# Os06g0592400 (Os06g0592400 protein), Oryza sativa

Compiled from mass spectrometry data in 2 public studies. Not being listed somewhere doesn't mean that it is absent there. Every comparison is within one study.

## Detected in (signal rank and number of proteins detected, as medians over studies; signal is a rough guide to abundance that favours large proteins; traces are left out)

- shoot | #2600 of 4300 (1 study)
- shoot (Oryza sativa with Rhizoctonia solani) | #2600 of 4300 (1 study)
- leaf | #4000 of 7800 (1 study)